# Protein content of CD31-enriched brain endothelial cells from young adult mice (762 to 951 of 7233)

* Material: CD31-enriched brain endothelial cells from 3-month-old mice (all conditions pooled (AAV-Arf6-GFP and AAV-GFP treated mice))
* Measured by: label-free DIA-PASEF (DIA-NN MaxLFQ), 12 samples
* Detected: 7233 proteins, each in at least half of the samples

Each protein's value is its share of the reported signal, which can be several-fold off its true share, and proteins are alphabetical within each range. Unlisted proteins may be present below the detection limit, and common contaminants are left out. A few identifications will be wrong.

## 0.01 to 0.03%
{"Gene": "Acaa1a", "Accession": "Q921H8", "Protein": "3-ketoacyl-CoA thiolase A, peroxisomal"}
{"Gene": "Acads", "Accession": "Q07417", "Protein": "Short-chain specific acyl-CoA dehydrogenase, mitochondrial"}
{"Gene": "Acadsb", "Accession": "Q9DBL1", "Protein": "Short/branched chain specific acyl-CoA dehydrogenase, mitochondrial"}
{"Gene": "Acta1", "Accession": "P68134", "Protein": "Actin, alpha skeletal muscle"}
{"Gene": "Actr1a/Actr1b", "Accession": "P61164", "Protein": "Alpha-centractin"}
{"Gene": "Acyp1", "Accession": "P56376", "Protein": "Acylphosphatase-1"}
{"Gene": "Ak2", "Accession": "Q9WTP6", "Protein": "Adenylate kinase 2, mitochondrial"}
{"Gene": "Akr1b8", "Accession": "P45377", "Protein": "Aldose reductase-related protein 2"}
{"Gene": "Aldh3a2", "Accession": "P47740", "Protein": "Aldehyde dehydrogenase family 3 member A2"}
{"Gene": "Anp32a", "Accession": "O35381", "Protein": "Acidic leucine-rich nuclear phosphoprotein 32 family member A"}
{"Gene": "Anp32e", "Accession": "P97822", "Protein": "Acidic leucine-rich nuclear phosphoprotein 32 family member E"}
{"Gene": "Ap1m1", "Accession": "P35585", "Protein": "AP-1 complex subunit mu-1"}
{"Gene": "Ap2a2", "Accession": "P17427", "Protein": "AP-2 complex subunit alpha-2"}
{"Gene": "Apmap", "Accession": "Q9D7N9", "Protein": "Adipocyte plasma membrane-associated protein"}
{"Gene": "Apoh", "Accession": "Q01339", "Protein": "Beta-2-glycoprotein 1"}
{"Gene": "Arf2", "Accession": "Q8BSL7", "Protein": "ADP-ribosylation factor 2"}
{"Gene": "Arhgap1", "Accession": "Q5FWK3", "Protein": "Rho GTPase-activating protein 1"}
{"Gene": "Arl8a/Arl8b", "Accession": "Q8VEH3", "Protein": "ADP-ribosylation factor-like protein 8A"}
{"Gene": "Arpc1b", "Accession": "Q9WV32", "Protein": "Actin-related protein 2/3 complex subunit 1B"}
{"Gene": "Arsb", "Accession": "P50429", "Protein": "Arylsulfatase B"}
{"Gene": "Asrgl1", "Accession": "Q8C0M9", "Protein": "Isoaspartyl peptidase/L-asparaginase"}
{"Gene": "Atad3a", "Accession": "Q925I1", "Protein": "ATPase family AAA domain-containing protein 3A"}
{"Gene": "Atl3", "Accession": "Q91YH5", "Protein": "Atlastin-3"}
{"Gene": "Atp5mk", "Accession": "Q78IK2", "Protein": "ATP synthase F(0) complex subunit k, mitochondrial"}
{"Gene": "Atp6v0a1", "Accession": "Q9Z1G4", "Protein": "V-type proton ATPase 116 kDa subunit a 1"}
{"Gene": "Atp6v1e1", "Accession": "P50518", "Protein": "V-type proton ATPase subunit E 1"}
{"Gene": "AW551984", "Accession": "Q8BGF0", "Protein": "Expressed sequence AW551984"}
{"Gene": "Basp1", "Accession": "Q91XV3", "Protein": "Brain acid soluble protein 1"}
{"Gene": "Bcat2", "Accession": "O35855", "Protein": "Branched-chain-amino-acid aminotransferase, mitochondrial"}
{"Gene": "Bpnt1", "Accession": "Q9Z0S1", "Protein": "3'(2'),5'-bisphosphate nucleotidase 1"}
{"Gene": "Ca12", "Accession": "Q8CI85", "Protein": "Carbonic anhydrase 12"}
{"Gene": "Ca14", "Accession": "Q9WVT6", "Protein": "Carbonic anhydrase 14"}
{"Gene": "Capg", "Accession": "P24452", "Protein": "Macrophage-capping protein"}
{"Gene": "Capza2", "Accession": "P47754", "Protein": "F-actin-capping protein subunit alpha-2"}
{"Gene": "Cbr1", "Accession": "P48758", "Protein": "Carbonyl reductase [NADPH] 1"}
{"Gene": "Cct2", "Accession": "P80314", "Protein": "T-complex protein 1 subunit beta"}
{"Gene": "Cct5", "Accession": "P80316", "Protein": "T-complex protein 1 subunit epsilon"}
{"Gene": "Cdipt", "Accession": "Q8VDP6", "Protein": "CDP-diacylglycerol--inositol 3-phosphatidyltransferase"}
{"Gene": "Chchd3", "Accession": "Q9CRB9", "Protein": "MICOS complex subunit Mic19"}
{"Gene": "Cisd2", "Accession": "Q9CQB5", "Protein": "CDGSH iron-sulfur domain-containing protein 2"}
{"Gene": "Cldn5", "Accession": "O54942", "Protein": "Claudin-5"}
{"Gene": "Clta", "Accession": "O08585", "Protein": "Clathrin light chain A"}
{"Gene": "Cmpk2", "Accession": "Q3U5Q7", "Protein": "UMP-CMP kinase 2, mitochondrial"}
{"Gene": "Cnbp", "Accession": "P53996", "Protein": "CCHC-type zinc finger nucleic acid binding protein"}
{"Gene": "Cndp2", "Accession": "Q9D1A2", "Protein": "Cytosolic non-specific dipeptidase"}
{"Gene": "Coa3", "Accession": "Q9D2R6", "Protein": "Cytochrome c oxidase assembly factor 3 homolog, mitochondrial"}
{"Gene": "Comt", "Accession": "O88587", "Protein": "Catechol O-methyltransferase"}
{"Gene": "CON227", "Accession": "CON227", "Protein": ""}
{"Gene": "Copz1", "Accession": "P61924", "Protein": "Coatomer subunit zeta-1"}
{"Gene": "Cox7a2", "Accession": "P48771", "Protein": "Cytochrome c oxidase subunit 7A2, mitochondrial"}
{"Gene": "Crip1", "Accession": "P63254", "Protein": "Cysteine-rich protein 1"}
{"Gene": "Ctnna1", "Accession": "P26231", "Protein": "Catenin alpha-1"}
{"Gene": "Ctsh", "Accession": "P49935", "Protein": "Pro-cathepsin H"}
{"Gene": "Cyb5a", "Accession": "P56395", "Protein": "Cytochrome b5"}
{"Gene": "Ddah1", "Accession": "Q9CWS0", "Protein": "N(G),N(G)-dimethylarginine dimethylaminohydrolase 1"}
{"Gene": "Ddb1", "Accession": "Q3U1J4", "Protein": "DNA damage-binding protein 1"}
{"Gene": "Ddt", "Accession": "O35215", "Protein": "D-dopachrome decarboxylase"}
{"Gene": "Dnah5", "Accession": "Q8VHE6", "Protein": "Dynein axonemal heavy chain 5"}
{"Gene": "Dnm2", "Accession": "P39054", "Protein": "Dynamin-2"}
{"Gene": "Dpp3", "Accession": "Q99KK7", "Protein": "Dipeptidyl peptidase 3"}
{"Gene": "Dync1i2", "Accession": "O88487", "Protein": "Cytoplasmic dynein 1 intermediate chain 2"}
{"Gene": "Eef1d", "Accession": "P57776", "Protein": "Elongation factor 1-delta"}
{"Gene": "Ehd2", "Accession": "Q8BH64", "Protein": "EH domain-containing protein 2"}
{"Gene": "Eif3a", "Accession": "P23116", "Protein": "Eukaryotic translation initiation factor 3 subunit A"}
{"Gene": "Eif3c", "Accession": "Q8R1B4", "Protein": "Eukaryotic translation initiation factor 3 subunit C"}
{"Gene": "Eif4a1", "Accession": "P60843", "Protein": "Eukaryotic initiation factor 4A-I"}
{"Gene": "Elavl1", "Accession": "P70372", "Protein": "ELAV-like protein 1"}
{"Gene": "Fkbp9", "Accession": "Q9Z247", "Protein": "Peptidyl-prolyl cis-trans isomerase FKBP9"}
{"Gene": "Glg1", "Accession": "Q61543", "Protein": "Golgi apparatus protein 1"}
{"Gene": "Gls", "Accession": "D3Z7P3", "Protein": "Glutaminase kidney isoform, mitochondrial"}
{"Gene": "Gmfb", "Accession": "Q9CQI3", "Protein": "Glia maturation factor beta"}
{"Gene": "Gng12", "Accession": "Q9DAS9", "Protein": "Guanine nucleotide-binding protein G(I)/G(S)/G(O) subunit gamma-12"}
{"Gene": "Gsr", "Accession": "P47791", "Protein": "Glutathione reductase, mitochondrial"}
{"Gene": "Gstk1", "Accession": "Q9DCM2", "Protein": "Glutathione S-transferase kappa 1"}
{"Gene": "Gstm7", "Accession": "Q80W21", "Protein": "Glutathione S-transferase Mu 7"}
{"Gene": "H1-5", "Accession": "P43276", "Protein": "Histone H1.5"}
{"Gene": "Hdgf", "Accession": "P51859", "Protein": "Hepatoma-derived growth factor"}
{"Gene": "Hepacam", "Accession": "Q640R3", "Protein": "Hepatic and glial cell adhesion molecule"}
{"Gene": "Hnrnpf", "Accession": "Q9Z2X1", "Protein": "Heterogeneous nuclear ribonucleoprotein F"}
{"Gene": "Hnrnph2", "Accession": "P70333", "Protein": "Heterogeneous nuclear ribonucleoprotein H2"}
{"Gene": "Hsd17b4", "Accession": "P51660", "Protein": "Peroxisomal multifunctional enzyme type 2"}
{"Gene": "Hspa12a", "Accession": "Q8K0U4", "Protein": "Heat shock 70 kDa protein 12A"}
{"Gene": "Iars2", "Accession": "Q8BIJ6", "Protein": "Isoleucine--tRNA ligase, mitochondrial"}
{"Gene": "Lbr", "Accession": "Q3U9G9", "Protein": "Delta(14)-sterol reductase LBR"}
{"Gene": "Lmnb2", "Accession": "P21619", "Protein": "Lamin-B2"}
{"Gene": "Mapk1", "Accession": "P63085", "Protein": "Mitogen-activated protein kinase 1"}
{"Gene": "Me2", "Accession": "Q99KE1", "Protein": "NAD-dependent malic enzyme, mitochondrial"}
{"Gene": "Mog", "Accession": "Q61885", "Protein": "Myelin-oligodendrocyte glycoprotein"}
{"Gene": "Mpc2", "Accession": "Q9D023", "Protein": "Mitochondrial pyruvate carrier 2"}
{"Gene": "Mtch2", "Accession": "Q791V5", "Protein": "Mitochondrial carrier homolog 2"}
{"Gene": "Mtco1", "Accession": "P00397", "Protein": "Cytochrome c oxidase subunit 1"}
{"Gene": "Myl9", "Accession": "Q9CQ19", "Protein": "Myosin regulatory light polypeptide 9"}
{"Gene": "Nap1l1", "Accession": "P28656", "Protein": "Nucleosome assembly protein 1-like 1"}
{"Gene": "Naxd", "Accession": "Q9CZ42", "Protein": "ATP-dependent (S)-NAD(P)H-hydrate dehydratase"}
{"Gene": "Nceh1", "Accession": "Q8BLF1", "Protein": "Neutral cholesterol ester hydrolase 1"}
{"Gene": "Ndufs2", "Accession": "Q91WD5", "Protein": "NADH dehydrogenase [ubiquinone] iron-sulfur protein 2, mitochondrial"}
{"Gene": "Ndufs6", "Accession": "P52503", "Protein": "NADH dehydrogenase [ubiquinone] iron-sulfur protein 6, mitochondrial"}
{"Gene": "Nipsnap1", "Accession": "O55125", "Protein": "Protein NipSnap homolog 1"}
{"Gene": "Nme3", "Accession": "Q9WV85", "Protein": "Nucleoside diphosphate kinase 3"}
{"Gene": "Nomo1", "Accession": "Q6GQT9", "Protein": "BOS complex subunit NOMO1"}
{"Gene": "Nos3", "Accession": "P70313", "Protein": "Nitric oxide synthase 3"}
{"Gene": "Npepl1", "Accession": "Q6NSR8", "Protein": "Probable aminopeptidase NPEPL1"}
{"Gene": "Nucb1", "Accession": "Q02819", "Protein": "Nucleobindin-1"}
{"Gene": "Nudt21", "Accession": "Q9CQF3", "Protein": "Cleavage and polyadenylation specificity factor subunit 5"}
{"Gene": "Ostf1", "Accession": "Q62422", "Protein": "Osteoclast-stimulating factor 1"}
{"Gene": "Otub1", "Accession": "Q7TQI3", "Protein": "Ubiquitin thioesterase OTUB1"}
{"Gene": "Pa2g4", "Accession": "P50580", "Protein": "Proliferation-associated protein 2G4"}
{"Gene": "Pafah1b3", "Accession": "Q61205", "Protein": "Platelet-activating factor acetylhydrolase IB subunit alpha1"}
{"Gene": "Palmd", "Accession": "Q9JHU2", "Protein": "Palmdelphin"}
{"Gene": "Parvb", "Accession": "Q9ES46", "Protein": "Beta-parvin"}
{"Gene": "Pck2", "Accession": "Q8BH04", "Protein": "Phosphoenolpyruvate carboxykinase [GTP], mitochondrial"}
{"Gene": "Pdcd6", "Accession": "P12815", "Protein": "Programmed cell death protein 6"}
{"Gene": "Pfkl", "Accession": "P12382", "Protein": "ATP-dependent 6-phosphofructokinase, liver type"}
{"Gene": "Pgm5", "Accession": "Q8BZF8", "Protein": "Phosphoglucomutase-like protein 5"}
{"Gene": "Ppm1f", "Accession": "Q8CGA0", "Protein": "Protein phosphatase 1F"}
{"Gene": "Ppp1ca/Ppp1cb/Ppp1cc", "Accession": "P62137", "Protein": "Serine/threonine-protein phosphatase PP1-alpha catalytic subunit"}
{"Gene": "Prkar2a", "Accession": "P12367", "Protein": "cAMP-dependent protein kinase type II-alpha regulatory subunit"}
{"Gene": "Prmt1", "Accession": "Q9JIF0", "Protein": "Protein arginine N-methyltransferase 1"}
{"Gene": "Psma2", "Accession": "P49722", "Protein": "Proteasome subunit alpha type-2"}
{"Gene": "Psma5", "Accession": "Q9Z2U1", "Protein": "Proteasome subunit alpha type-5"}
{"Gene": "Psma7", "Accession": "Q9Z2U0", "Protein": "Proteasome subunit alpha type-7"}
{"Gene": "Psmc3", "Accession": "O88685", "Protein": "26S proteasome regulatory subunit 6A"}
{"Gene": "Psmd11", "Accession": "Q8BG32", "Protein": "26S proteasome non-ATPase regulatory subunit 11"}
{"Gene": "Psmd13", "Accession": "Q9WVJ2", "Protein": "26S proteasome non-ATPase regulatory subunit 13"}
{"Gene": "Ptpa", "Accession": "P58389", "Protein": "Serine/threonine-protein phosphatase 2A activator"}
{"Gene": "Pygm", "Accession": "Q9WUB3", "Protein": "Glycogen phosphorylase, muscle form"}
{"Gene": "Q9D9H8", "Accession": "Q9D9H8", "Protein": "Mitochondrial protein C2orf69 homolog"}
{"Gene": "Rab21", "Accession": "P35282", "Protein": "Ras-related protein Rab-21"}
{"Gene": "Rab5a", "Accession": "Q9CQD1", "Protein": "Ras-related protein Rab-5A"}
{"Gene": "Rab5b", "Accession": "P61021", "Protein": "Ras-related protein Rab-5B"}
{"Gene": "Rbbp9", "Accession": "O88851", "Protein": "Serine hydrolase RBBP9"}
{"Gene": "Rcc1", "Accession": "Q8VE37", "Protein": "Regulator of chromosome condensation"}
{"Gene": "Rcn2", "Accession": "Q8BP92", "Protein": "Reticulocalbin-2"}
{"Gene": "Rer1", "Accession": "Q9CQU3", "Protein": "Protein RER1"}
{"Gene": "Rpl10", "Accession": "Q6ZWV3", "Protein": "Large ribosomal subunit protein uL16"}
{"Gene": "Rpl23", "Accession": "P62830", "Protein": "Large ribosomal subunit protein uL14"}
{"Gene": "Rpl30", "Accession": "P62889", "Protein": "Large ribosomal subunit protein eL30"}
{"Gene": "Rplp1", "Accession": "P47955", "Protein": "Large ribosomal subunit protein P1"}
{"Gene": "Rps11", "Accession": "P62281", "Protein": "Small ribosomal subunit protein uS17"}
{"Gene": "Rps21", "Accession": "Q9CQR2", "Protein": "Small ribosomal subunit protein eS21"}
{"Gene": "Rps5", "Accession": "P97461", "Protein": "Small ribosomal subunit protein uS7"}
{"Gene": "Rtn1", "Accession": "Q8K0T0", "Protein": "Reticulon-1"}
{"Gene": "Ruvbl1", "Accession": "P60122", "Protein": "RuvB-like 1"}
{"Gene": "Ruvbl2", "Accession": "Q9WTM5", "Protein": "RuvB-like 2"}
{"Gene": "Samm50", "Accession": "Q8BGH2", "Protein": "Sorting and assembly machinery component 50 homolog"}
{"Gene": "Scarb2", "Accession": "O35114", "Protein": "Lysosome membrane protein 2"}
{"Gene": "Sec11a", "Accession": "Q9R0P6", "Protein": "Signal peptidase complex catalytic subunit SEC11A"}
{"Gene": "Septin8", "Accession": "Q8CHH9", "Protein": "Septin-8"}
{"Gene": "Serpinb9", "Accession": "O08797", "Protein": "Leukocyte elastase inhibitor"}
{"Gene": "Sh3bgrl3", "Accession": "Q91VW3", "Protein": "SH3 domain-binding glutamic acid-rich-like protein 3"}
{"Gene": "Shmt2", "Accession": "Q9CZN7", "Protein": "Serine hydroxymethyltransferase, mitochondrial"}
{"Gene": "Slc1a2", "Accession": "P43006", "Protein": "Excitatory amino acid transporter 2"}
{"Gene": "Slc4a4", "Accession": "O88343", "Protein": "Electrogenic sodium bicarbonate cotransporter 1"}
{"Gene": "Slc7a1", "Accession": "Q09143", "Protein": "High affinity cationic amino acid transporter 1"}
{"Gene": "Snd1", "Accession": "Q78PY7", "Protein": "Staphylococcal nuclease domain-containing protein 1"}
{"Gene": "Snrnp70", "Accession": "Q62376", "Protein": "U1 small nuclear ribonucleoprotein 70 kDa"}
{"Gene": "Snrpb/Snrpn", "Accession": "P27048", "Protein": "Small nuclear ribonucleoprotein-associated protein B"}
{"Gene": "Srsf7", "Accession": "Q8BL97", "Protein": "Serine/arginine-rich splicing factor 7"}
{"Gene": "Stim1", "Accession": "P70302", "Protein": "Stromal interaction molecule 1"}
{"Gene": "Stmn1", "Accession": "P54227", "Protein": "Stathmin"}
{"Gene": "Stt3a", "Accession": "P46978", "Protein": "Dolichyl-diphosphooligosaccharide--protein glycosyltransferase subunit STT3A"}
{"Gene": "Sugt1", "Accession": "Q9CX34", "Protein": "Protein SGT1 homolog"}
{"Gene": "SWISS-PROT:P01045-1", "Accession": "CON116", "Protein": ""}
{"Gene": "SWISS-PROT:P02663", "Accession": "CON137", "Protein": ""}
{"Gene": "Syn1", "Accession": "O88935", "Protein": "Synapsin-1"}
{"Gene": "Tagln", "Accession": "P37804", "Protein": "Transgelin"}
{"Gene": "Tfcp2", "Accession": "Q9ERA0", "Protein": "Alpha-globin transcription factor CP2"}
{"Gene": "Tfg", "Accession": "Q9Z1A1", "Protein": "TFG protein"}
{"Gene": "Tjp2", "Accession": "Q9Z0U1", "Protein": "Tight junction protein 2"}
{"Gene": "Tm9sf2", "Accession": "P58021", "Protein": "Transmembrane 9 superfamily member 2"}
{"Gene": "Tmed2", "Accession": "Q9R0Q3", "Protein": "Transmembrane emp24 domain-containing protein 2"}
{"Gene": "Tmem14c", "Accession": "Q9CQN6", "Protein": "Transmembrane protein 14C"}
{"Gene": "Tmem43", "Accession": "Q9DBS1", "Protein": "Transmembrane protein 43"}
{"Gene": "Tmx4", "Accession": "Q8C0L0", "Protein": "Thioredoxin-related transmembrane protein 4"}
{"Gene": "Tns1", "Accession": "E9Q0S6", "Protein": "Tensin-1"}
{"Gene": "Trappc3", "Accession": "O55013", "Protein": "Trafficking protein particle complex subunit 3"}
{"Gene": "TREMBL:A2I7N0", "Accession": "CON100", "Protein": ""}
{"Gene": "TREMBL:Q3KUS7", "Accession": "CON127", "Protein": ""}
{"Gene": "Trim28", "Accession": "Q62318", "Protein": "Transcription intermediary factor 1-beta"}
{"Gene": "Tsg101", "Accession": "Q61187", "Protein": "Tumor susceptibility gene 101 protein"}
{"Gene": "Txndc17", "Accession": "Q9CQM5", "Protein": "Thioredoxin domain-containing protein 17"}
{"Gene": "U2af1", "Accession": "Q9D883", "Protein": "Splicing factor U2AF 35 kDa subunit"}
{"Gene": "U2af2", "Accession": "P26369", "Protein": "Splicing factor U2AF 65 kDa subunit"}
{"Gene": "Uchl1", "Accession": "Q9R0P9", "Protein": "Ubiquitin carboxyl-terminal hydrolase isozyme L1"}
{"Gene": "Usp5", "Accession": "P56399", "Protein": "Ubiquitin carboxyl-terminal hydrolase 5"}
{"Gene": "Vars1", "Accession": "Q9Z1Q9", "Protein": "Valine--tRNA ligase"}
{"Gene": "Vma21", "Accession": "Q78T54", "Protein": "Vacuolar ATPase assembly integral membrane protein Vma21"}
{"Gene": "Vps26a", "Accession": "P40336", "Protein": "Vacuolar protein sorting-associated protein 26A"}
{"Gene": "Wars1", "Accession": "P32921", "Protein": "Tryptophan--tRNA ligase, cytoplasmic"}
{"Gene": "Zmpste24", "Accession": "Q80W54", "Protein": "CAAX prenyl protease 1 homolog"}